Title: Chlamydomonas reinhardtii psbA Photosystem II protein D1 [P07753]

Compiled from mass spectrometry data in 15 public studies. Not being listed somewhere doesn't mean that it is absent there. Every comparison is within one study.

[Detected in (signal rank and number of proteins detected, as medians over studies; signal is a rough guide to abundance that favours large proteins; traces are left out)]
• cultured cells  no. 60 of 1900 (12 studies, middle half 46 to 150)

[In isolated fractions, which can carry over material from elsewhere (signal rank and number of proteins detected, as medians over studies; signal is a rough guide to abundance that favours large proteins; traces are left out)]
• thylakoids, BN-PAGE gel region  no. 5 of 820 (1 study)
• cultured cells, thylakoids  no. 14 of 2200 (1 study)
• chloroplasts, thylakoid membranes  no. 18 of 380 (1 study)
• cultured cells, membranes  no. 77 of 1800 (1 study)

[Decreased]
• Chlamydomonas reinhardtii cells grown photoautotrophically in TP medium (strains CC-124, CC-125 and CC-4375 IFT46::YFP) | high light for 24 h vs normal light | 1.8x (n=12)

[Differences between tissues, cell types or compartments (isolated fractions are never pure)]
• chloroplast membrane fractions from Chlamydomonas reinhardtii cells | low-density membrane vs thylakoid membrane | 37x lower (n=2)